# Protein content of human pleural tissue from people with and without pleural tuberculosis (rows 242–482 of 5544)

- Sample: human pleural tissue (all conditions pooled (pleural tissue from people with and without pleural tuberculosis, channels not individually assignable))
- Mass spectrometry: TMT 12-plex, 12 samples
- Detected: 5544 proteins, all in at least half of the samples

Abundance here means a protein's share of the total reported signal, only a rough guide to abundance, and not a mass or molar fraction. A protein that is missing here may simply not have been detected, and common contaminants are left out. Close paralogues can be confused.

EHD4: 0.062%; DTX3L: 0.062%; EPB41L2: 0.062%; ADAR: 0.061%; NUP93: 0.061%; COPB2: 0.061%; STK10: 0.061%; NNT: 0.061%; C7: 0.061%; DPYSL3: 0.061%; YWHAZ: 0.061%; RPS3: 0.061%.
TRIM28: 0.06%; PLOD2: 0.06%; FKBP5: 0.06%; NONO: 0.06%; HSP90AA1: 0.06%; DNAJC13: 0.059%; ACSL1: 0.059%; UGP2: 0.059%; CALM3: 0.059%; NCL: 0.059%; HNRNPK: 0.059%; TCP1: 0.058%.
PLS3: 0.058%; CYBB: 0.058%; EIF4G1: 0.058%; ITGB1: 0.058%; TUFM: 0.058%; IFI16: 0.057%; RECQL: 0.057%; MTHFD1: 0.057%; CYFIP1: 0.057%; WDR1: 0.057%; WASHC5: 0.057%; COL1A2: 0.057%.
CORO1C: 0.056%; MYO9B: 0.056%; CAPN1: 0.056%; DCTN1: 0.056%; GPD2: 0.056%; TCOF1: 0.056%; CNN2: 0.056%; APEH: 0.056%; CAT: 0.056%; LAMC1: 0.056%; RAD50: 0.055%; MYO5A: 0.055%.
PARP4: 0.055%; PARP14: 0.055%; COL3A1: 0.055%; IDH2: 0.055%; CTSB: 0.054%; HNRNPUL2: 0.054%; ANK1: 0.054%; CCT3: 0.054%; COPB1: 0.054%; EZR: 0.054%; ACTR3: 0.054%; KPNB1: 0.054%.
HSD17B4: 0.054%; DSP: 0.054%; LDHA: 0.054%; USO1: 0.054%; NPEPPS: 0.053%; SND1: 0.053%; TALDO1: 0.053%; KRT18: 0.053%; RAB7A: 0.053%; UBA6: 0.053%; P4HA1: 0.053%; SYK: 0.053%.
NDUFS1: 0.053%; MAP1B: 0.052%; PSMD2: 0.052%; CSDE1: 0.052%; RPL3: 0.052%; DPYSL2: 0.052%; IL4I1: 0.052%; KNG1: 0.052%; TOP2B: 0.052%; GOLGA3: 0.052%; MX1: 0.052%; SF3B2: 0.052%.
SIGLEC1: 0.052%; APOA4: 0.052%; EIF4G2: 0.052%; ANXA4: 0.051%; PGD: 0.051%; TBXAS1: 0.051%; PRKCSH: 0.051%; ARCN1: 0.051%; DOCK8: 0.051%; FKBP15: 0.05%; CNDP2: 0.05%; COLGALT1: 0.05%.
CLIP1: 0.05%; HDGF: 0.05%; PGM1: 0.05%; XPO1: 0.05%; HSPH1: 0.05%; ACIN1: 0.05%; SHTN1: 0.049%; TXN: 0.049%; SMARCA5: 0.049%; DOCK10: 0.049%; PPP1R12A: 0.049%; ARHGDIB: 0.049%.
AARS1: 0.049%; CALR: 0.049%; GOLGA4: 0.049%; GARS1: 0.049%; AKAP9: 0.049%; BZW1: 0.049%; EIF4A2: 0.048%; LTA4H: 0.048%; FERMT3: 0.048%; GIMAP8: 0.048%; NAIP: 0.048%; RPLP0: 0.048%.
SYNCRIP: 0.048%; PLOD1: 0.048%; RPS2: 0.048%; SLC25A24: 0.047%; NPM1: 0.047%; NCF2: 0.047%; ILF3: 0.047%; STAB1: 0.047%; FERMT2: 0.047%; AP2M1: 0.047%; HLA-A: 0.047%; SACM1L: 0.047%.
SEPTIN9: 0.047%; EFHD2: 0.047%; KARS1: 0.047%; LMNB2: 0.047%; C8B: 0.047%; CAD: 0.047%; EIF2S1: 0.047%; CAPG: 0.047%; VCAN: 0.047%; PDS5A: 0.046%; SSB: 0.046%; UNC45A: 0.046%.
GOT2: 0.046%; NCKAP1L: 0.046%; DOCK11: 0.046%; CCT4: 0.046%; PSAP: 0.046%; AP3D1: 0.046%; ACADVL: 0.046%; IGHG2: 0.046%; LGALS1: 0.046%; DNM2: 0.046%; HCLS1: 0.046%; ACO1: 0.046%.
PHB2: 0.046%; S100A8: 0.046%; HADHB: 0.046%; IL16: 0.045%; PXDN: 0.045%; SMCHD1: 0.045%; ARFGEF1: 0.045%; ALDH1A1: 0.045%; ARHGEF2: 0.045%; MYO1C: 0.045%; MYO1B: 0.045%; APOH: 0.045%.
C1R: 0.045%; EHD1: 0.045%; UFL1: 0.045%; ECHS1: 0.045%; DDX5: 0.045%; KLC1: 0.045%; PSMD1: 0.045%; EEF1G: 0.045%; SFPQ: 0.044%; CCT2: 0.044%; MYO18A: 0.044%; HP1BP3: 0.044%.
VPS35: 0.044%; AP3B1: 0.044%; HCFC1: 0.044%; IARS1: 0.044%; NID2: 0.044%; TFRC: 0.044%; CSE1L: 0.044%; RUFY1: 0.044%; HARS1: 0.044%; PA2G4: 0.044%; KHSRP: 0.044%; ATL3: 0.044%.
AKR1A1: 0.044%; CDC42BPB: 0.044%; LAMA4: 0.044%; MDH1: 0.044%; PSMD3: 0.043%; RPL7: 0.043%; OGDH: 0.043%; RDX: 0.043%; SYNE2: 0.043%; ACO2: 0.043%; VAV1: 0.043%; ECPAS: 0.043%.
TPP2: 0.043%; GSTP1: 0.043%; DES: 0.043%; RPL10A: 0.043%; ROCK2: 0.043%; ACTR2: 0.043%; TXNDC5: 0.043%; CTNNA1: 0.043%; ATP6V1A: 0.043%; CUL4B: 0.043%; GBF1: 0.043%; SERPINF2: 0.043%.
UPF1: 0.043%; ITGAV: 0.043%; PTPN1: 0.043%; ITGA5: 0.043%; SPAG9: 0.043%; YWHAQ: 0.043%; GLUL: 0.043%; PLEKHO2: 0.042%; RPS3A: 0.042%; SF3B1: 0.042%; POLR2A: 0.042%; DIAPH1: 0.042%.
CUL1: 0.042%; ARHGAP45: 0.042%; RACK1: 0.042%; DEK: 0.042%; SRRT: 0.042%; NIBAN1: 0.042%; ERO1A: 0.042%; UACA: 0.042%; SEC23A: 0.042%; HSPB1: 0.042%; VARS1: 0.042%; RPL23A: 0.042%.
ATP13A1: 0.042%.